**RPS8 Small ribosomal subunit protein eS8 in Macaca fascicularis**

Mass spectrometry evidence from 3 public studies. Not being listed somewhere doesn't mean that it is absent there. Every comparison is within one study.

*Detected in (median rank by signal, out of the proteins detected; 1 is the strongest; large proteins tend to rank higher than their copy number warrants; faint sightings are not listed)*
- liver — rank 450 of 4300 (1 study)
- spinal cord — rank 740 of 5200 (1 study)
- cerebral cortex — rank 900 of 5300 (1 study)

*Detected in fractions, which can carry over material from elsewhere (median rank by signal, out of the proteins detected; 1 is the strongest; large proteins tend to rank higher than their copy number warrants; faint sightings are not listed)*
- cerebral cortex, synaptosomes — rank 460 of 7900 (1 study)